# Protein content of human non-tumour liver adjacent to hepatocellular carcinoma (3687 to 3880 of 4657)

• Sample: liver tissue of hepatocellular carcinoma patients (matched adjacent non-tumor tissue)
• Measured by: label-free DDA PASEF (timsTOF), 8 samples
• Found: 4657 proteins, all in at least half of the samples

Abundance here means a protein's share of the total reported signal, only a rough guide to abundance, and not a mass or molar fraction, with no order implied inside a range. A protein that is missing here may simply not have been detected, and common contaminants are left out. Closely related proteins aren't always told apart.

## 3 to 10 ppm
Actin-binding LIM protein 1 (ABLIM1) [O14639]; Lysophosphatidic acid phosphatase type 6 (ACP6) [Q9NPH0]; Acetyl-coenzyme A synthetase 2-like, mitochondrial (ACSS1) [Q9NUB1]; Arf-GAP domain and FG repeat-containing protein 1 (AGFG1) [P52594]; UDP-N-acetylglucosamine transferase subunit ALG13 (ALG13) [Q9NP73]; Angiopoietin-related protein 3 (ANGPTL3) [Q9Y5C1]; Serine/threonine-protein phosphatase 6 regulatory ankyrin repeat subunit A (ANKRD28) [O15084]; Rho GTPase-activating protein 45 (ARHGAP45) [Q92619]; Rho guanine nucleotide exchange factor 2 (ARHGEF2) [Q92974].
Splicing regulator ARVCF (ARVCF) [O00192]; Calcium-transporting ATPase type 2C member 1 (ATP2C1) [P98194]; BAG family molecular chaperone regulator 3 (BAG3) [O95817]; BRCA2 and CDKN1A-interacting protein (BCCIP) [Q9P287]; Cholinesterase (BCHE) [P06276]; Bridging integrator 2 (BIN2) [Q9UBW5]; BCL2/adenovirus E1B 19 kDa protein-interacting protein 3 (BNIP3) [Q12983]; Carbonic anhydrase 3 (CA3) [P07451]; Coiled-coil domain-containing protein 124 (CCDC124) [Q96CT7].
CD180 antigen (CD180) [Q99467]; Tumor necrosis factor receptor superfamily member 5 (CD40) [P25942]; Cadherin-5 (CDH5) [P33151]; Cyclin-dependent kinase 11A (CDK11A) [Q9UQ88]; Cysteine dioxygenase type 1 (CDO1) [Q16878]; Cilia- and flagella-associated protein 20 (CFAP20) [Q9Y6A4]; Complement factor H-related protein 3 (CFHR3) [Q02985]; Complement factor H-related protein 5 (CFHR5) [Q9BXR6]; Cytosolic iron-sulfur assembly component 3 (CIAO3) [Q9H6Q4].
Calmegin (CLGN) [O14967]; UMP-CMP kinase 2, mitochondrial (CMPK2) [Q5EBM0]; Protein canopy homolog 4 (CNPY4) [Q8N129]; Conserved oligomeric Golgi complex subunit 2 (COG2) [Q14746]; Conserved oligomeric Golgi complex subunit 3 (COG3) [Q96JB2]; Conserved oligomeric Golgi complex subunit 7 (COG7) [P83436]; COMM domain-containing protein 6 (COMMD6) [Q7Z4G1]; COMM domain-containing protein 8 (COMMD8) [Q9NX08]; Cleavage and polyadenylation specificity factor subunit 2 (CPSF2) [Q9P2I0].
Protein cereblon (CRBN) [Q96SW2]; Cytochrome P450 7B1 (CYP7B1) [O75881]; Disabled homolog 2 (DAB2) [P98082]; Drebrin (DBN1) [Q16643]; DDB1- and CUL4-associated factor 7 (DCAF7) [P61962]; DENN domain-containing protein 4C (DENND4C) [Q5VZ89]; Dihydrofolate reductase (DHFR) [P00374]; Polyprenol dehydrogenase (DHRSX) [Q8N5I4]; ATP-dependent RNA helicase DHX29 (DHX29) [Q7Z478].
Disks large-associated protein 4 (DLGAP4) [Q9Y2H0]; DnaJ homolog subfamily B member 12 (DNAJB12) [Q9NXW2]; Diphthine methyl ester synthase (DPH5) [Q9H2P9]; Dynein light chain roadblock-type 1 (DYNLRB1) [Q9NP97]; Endothelin-converting enzyme 1 (ECE1) [P42892]; ER degradation-enhancing alpha-mannosidase-like protein 3 (EDEM3) [Q9BZQ6]; Band 4.1-like protein 1 (EPB41L1) [Q9H4G0]; Band 4.1-like protein 5 (EPB41L5) [Q9HCM4]; Epithelial cell adhesion molecule (EPCAM) [P16422].
Laforin (EPM2A) [O95278]; EPM2A-interacting protein 1 (EPM2AIP1) [Q7L775]; Erbin (ERBIN) [Q96RT1]; Endoplasmic reticulum-Golgi intermediate compartment protein 2 (ERGIC2) [Q96RQ1]; ERO1-like protein beta (ERO1B) [Q86YB8]; Exocyst complex component 1 (EXOC1) [Q9NV70]; Exosome complex component RRP4 (EXOSC2) [Q13868]; Protein FAM91A1 (FAM91A1) [Q658Y4]; Tyrosine-protein kinase Fes/Fps (FES) [P07332].
FYVE, RhoGEF and PH domain-containing protein 4 (FGD4) [Q96M96]; Four and a half LIM domains protein 3 (FHL3) [Q13643]; Filamin-C (FLNC) [Q14315]; Fibromodulin (FMOD) [Q06828]; Fragile X messenger ribonucleoprotein 1 (FMR1) [Q06787]; Formin-binding protein 1 (FNBP1) [Q96RU3]; Protein farnesyltransferase subunit beta (FNTB) [P49356]; Gamma-aminobutyric acid receptor-associated protein-like 2 (GABARAPL2) [P60520]; Glutamyl-tRNA(Gln) amidotransferase subunit C, mitochondrial (GATC) [O43716].
Non-lysosomal glucosylceramidase (GBA2) [Q9HCG7]; GTPase IMAP family member 5 (GIMAP5) [Q96F15]; PDZ domain-containing protein GIPC1 (GIPC1) [O14908]; GMP reductase 1 (GMPR) [P36959]; Guanylate cyclase soluble subunit beta-1 (GUCY1B1) [Q02153]; Histone deacetylase 2 (HDAC2) [Q92769]; E3 ubiquitin-protein ligase HECTD3 (HECTD3) [Q5T447]; Immunoglobulin kappa variable 2-24 (IGKV2-24) [A0A0C4DH68]; Inositol-tetrakisphosphate 1-kinase (ITPK1) [Q13572].
Inositol 1,4,5-trisphosphate-gated calcium channel ITPR3 (ITPR3) [Q14573]; Tyrosine-protein kinase JAK1 (JAK1) [P23458]; BTB/POZ domain-containing protein KCTD21 (KCTD21) [Q4G0X4]; Lysine-specific histone demethylase 1A (KDM1A) [O60341]; Kinesin-like protein KIF1B (KIF1B) [O60333]; Laminin subunit alpha-4 (LAMA4) [Q16363]; Protein lin-7 homolog A (LIN7A) [O14910]; Lipase maturation factor 1 (LMF1) [Q96S06]; E3 ubiquitin-protein ligase LRSAM1 (LRSAM1) [Q6UWE0].
U6 snRNA-associated Sm-like protein LSm6 (LSM6) [P62312]; E3 ubiquitin-protein ligase listerin (LTN1) [O94822]; Complex III assembly factor LYRM7 (LYRM7) [Q5U5X0]; Microtubule-associated protein 1B (MAP1B) [P46821]; Acyl-coenzyme A thioesterase MBLAC2 (MBLAC2) [Q68D91]; MTOR-associated protein MEAK7 (MEAK7) [Q6P9B6]; Mitofusin-1 (MFN1) [Q8IWA4]; Molybdopterin synthase sulfur carrier subunit (MOCS2) [O96033]; Large ribosomal subunit protein uL4m (MRPL4) [Q9BYD3].
Large ribosomal subunit protein mL62 (MRPL58) [Q14197]; Small ribosomal subunit protein uS11m (MRPS11) [P82912]; Small ribosomal subunit protein uS14m (MRPS14) [O60783]; Small ribosomal subunit protein bS16m (MRPS16) [Q9Y3D3]; Small ribosomal subunit protein uS17m (MRPS17) [Q9Y2R5]; Large ribosomal subunit protein mL65 (MRPS30) [Q9NP92]; Ribosome-recycling factor, mitochondrial (MRRF) [Q96E11]; Microtubule-associated tumor suppressor 1 (MTUS1) [Q9ULD2]; Myogenesis-regulating glycosidase (MYORG) [Q6NSJ0].
Nibrin (NBN) [O60934]; Complex I intermediate-associated protein 30, mitochondrial (NDUFAF1) [Q9Y375]; Glycylpeptide N-tetradecanoyltransferase 2 (NMT2) [O60551]; Nuclear receptor-binding protein (NRBP1) [Q9UHY1]; N-terminal Xaa-Pro-Lys N-methyltransferase 1 (NTMT1) [Q9BV86]; NEDD8 ultimate buster 1 (NUB1) [Q9Y5A7]; Iron-sulfur cluster transfer protein NUBPL (NUBPL) [Q8TB37]; Mitochondrial coenzyme A diphosphatase NUDT8 (NUDT8) [Q8WV74]; Nucleoporin NUP35 (NUP35) [Q8NFH5].
Mimecan (OGN) [P20774]; Oxidoreductase NAD-binding domain-containing protein 1 (OXNAD1) [Q96HP4]; Phosphofurin acidic cluster sorting protein 1 (PACS1) [Q6VY07]; p21-activated protein kinase-interacting protein 1 (PAK1IP1) [Q9NWT1]; Paralemmin-1 (PALM) [O75781]; Pantothenate kinase 2, mitochondrial (PANK2) [Q9BZ23]; Bifunctional 3'-phosphoadenosine 5'-phosphosulfate synthase 1 (PAPSS1) [O43252]; Protein mono-ADP-ribosyltransferase PARP12 (PARP12) [Q9H0J9]; Protein mono-ADP-ribosyltransferase PARP4 (PARP4) [Q9UKK3].
28 kDa heat- and acid-stable phosphoprotein (PDAP1) [Q13442]; cGMP-dependent 3',5'-cyclic phosphodiesterase (PDE2A) [O00408]; PDZ domain-containing protein 8 (PDZD8) [Q8NEN9]; Geranylgeranyl transferase type-1 subunit beta (PGGT1B) [P53609]; Pleckstrin homology-like domain family B member 2 (PHLDB2) [Q86SQ0]; Phosphatidylinositol 4-kinase type 2-alpha (PI4K2A) [Q9BTU6]; Phosphatidylinositol 5-phosphate 4-kinase type-2 gamma (PIP4K2C) [Q8TBX8]; Serine/threonine-protein kinase N2 (PKN2) [Q16513]; Perilipin-1 (PLIN1) [O60240].
Perilipin-5 (PLIN5) [Q00G26]; DNA-directed RNA polymerases I and III subunit RPAC1 (POLR1C) [O15160]; DNA-directed RNA polymerases I, II, and III subunit RPABC1 (POLR2E) [P19388]; Protein phosphatase 1 regulatory subunit 12C (PPP1R12C) [Q9BZL4]; Neurabin-2 (PPP1R9B) [Q96SB3]; Serine/threonine-protein phosphatase 6 regulatory subunit 1 (PPP6R1) [Q9UPN7]; Proteoglycan 4 (PRG4) [Q92954]; Major prion protein (PRNP) [P04156]; Prostaglandin G/H synthase 1 (PTGS1) [P23219].
Partner of Y14 and mago (PYM1) [Q9BRP8]; Queuine tRNA-ribosyltransferase accessory subunit 2 (QTRT2) [Q9H974]; Rab9 effector protein with kelch motifs (RABEPK) [Q7Z6M1]; RanBP2-like and GRIP domain-containing protein 3 (RGPD3) [A6NKT7]; Rhomboid-related protein 4 (RHBDD1) [Q8TEB9]; Regulator of MON1-CCZ1 complex (RMC1) [Q96DM3]; Regulatory-associated protein of mTOR (RPTOR) [Q8N122]; RRP12-like protein (RRP12) [Q5JTH9]; Receptor-transporting protein 3 (RTP3) [Q9BQQ7].
SR-related and CTD-associated factor 4 (SCAF4) [O95104]; Thioredoxin reductase-like selenoprotein T (SELENOT) [P62341]; Serine incorporator 1 (SERINC1) [Q9NRX5]; Tyrosine-protein phosphatase non-receptor type substrate 1 (SIRPA) [P78324]; Solute carrier family 12 member 7 (SLC12A7) [Q9Y666]; Long-chain fatty acid transport protein 1 (SLC27A1) [Q6PCB7]; Adenosine 3'-phospho 5'-phosphosulfate transporter 1 (SLC35B2) [Q8TB61]; Sodium- and chloride-dependent betaine transporter (SLC6A12) [P48065]; SWI/SNF-related matrix-associated actin-dependent regulator of chromatin subfamily A member 5 (SMARCA5) [O60264].
Cyclic GMP-AMP phosphodiesterase SMPDL3A (SMPDL3A) [Q92484]; Sorting nexin-8 (SNX8) [Q9Y5X2]; SPARC (SPARC) [P09486]; Protein spinster homolog 1 (SPNS1) [Q9H2V7]; Steroid receptor RNA activator 1 (SRA1) [Q9HD15]; 3-oxo-5-alpha-steroid 4-dehydrogenase 2 (SRD5A2) [P31213]; Serine/arginine-rich splicing factor 11 (SRSF11) [Q05519]; Tyrosine-protein kinase SYK (SYK) [P43405]; Transcription elongation factor A protein 3 (TCEA3) [O75764].
THO complex subunit 1 (THOC1) [Q96FV9]; Mitochondrial import inner membrane translocase subunit Tim23 (TIMM23) [O14925]; Transmembrane protein 11, mitochondrial (TMEM11) [P17152]; Transmembrane protein 263 (TMEM263) [Q8WUH6]; Protein O-mannosyl-transferase TMTC3 (TMTC3) [Q6ZXV5]; DNA topoisomerase 1 (TOP1) [P11387]; Transformer-2 protein homolog alpha (TRA2A) [Q13595]; TNF receptor-associated factor 2 (TRAF2) [Q12933]; Pre-rRNA-processing protein TSR1 homolog (TSR1) [Q2NL82].
Ubiquitin-associated domain-containing protein 1 (UBAC1) [Q9BSL1]; Ubiquitin/ISG15-conjugating enzyme E2 L6 (UBE2L6) [O14933]; Ubiquitin-conjugating enzyme E2 variant 2 (UBE2V2) [Q15819]; Regulator of nonsense transcripts 2 (UPF2) [Q9HAU5]; Ubiquitin carboxyl-terminal hydrolase 10 (USP10) [Q14694]; Ubiquitin carboxyl-terminal hydrolase 4 (USP4) [Q13107]; Vasorin (VASN) [Q6EMK4]; Vacuolar protein sorting-associated protein 33B (VPS33B) [Q9H267]; Vacuolar protein sorting-associated protein 4A (VPS4A) [Q9UN37].
Actin nucleation-promoting factor WAS (WAS) [P42768]; WD repeat-containing protein 5 (WDR5) [P61964]; Protein YIF1A (YIF1A) [O95070]; Protein YIPF6 (YIPF6) [Q96EC8]; Protein ZNRD2 (ZNRD2) [O60232].